Title: Rattus norvegicus Aldh3a1 Aldehyde dehydrogenase, dimeric NADP-preferring

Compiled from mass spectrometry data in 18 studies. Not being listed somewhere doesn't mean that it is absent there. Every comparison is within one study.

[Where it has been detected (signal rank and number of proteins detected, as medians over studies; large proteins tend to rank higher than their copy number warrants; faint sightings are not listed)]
* C6 cells: no. 110 of 1300 (1 study)
* cochlea: no. 170 of 2000 (1 study)
* bronchoalveolar lavage fluid: no. 160 of 470 (1 study)
* neurointermediate lobe of pituitary: no. 1300 of 7400 (2 studies, 940 to 1600)
* right atrium: no. 1300 of 5700 (1 study)
* left atrium: no. 1500 of 5600 (1 study)
* heart: no. 2000 of 4600 (5 studies, 690 to 2700)
* submandibular gland: no. 2300 of 4700 (1 study)
* heart left ventricle: no. 2000 of 3600 (2 studies, 1900 to 2200)
* right ventricle: no. 2500 of 5300 (1 study)
* left ventricle: no. 2800 of 5400 (1 study)
* bone marrow mesenchymal stromal cells: no. 3400 of 7300 (1 study)
* trigeminal ganglion: no. 3300 of 4800 (1 study)
* spinal cord: no. 4100 of 7100 (1 study)

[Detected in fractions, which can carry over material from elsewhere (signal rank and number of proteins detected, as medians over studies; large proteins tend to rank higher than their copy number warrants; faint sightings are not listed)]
* L6 myoblasts, membranes: no. 160 of 6200 (1 study)
* C6 cells, culture medium: no. 82 of 630 (1 study)

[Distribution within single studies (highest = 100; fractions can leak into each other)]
* right atrium 100, left atrium 52, right ventricle 30, left ventricle 22

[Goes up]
* membrane-enriched fraction of rat L6 myoblast cell line differentiated into myotubes; 7-day myotubes vs undifferentiated myoblasts: 1.4x (n=3)

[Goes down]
* hearts of young Sprague-Dawley rats, males and females pooled; doxorubicin vs saline: 1.6x (n=6)

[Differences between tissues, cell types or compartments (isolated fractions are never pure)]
* heart tissue of rats; left atrium vs left ventricle: 2.4x higher (n=3)
* heart tissue of rats; right atrium vs right ventricle: 3.2x higher (n=3)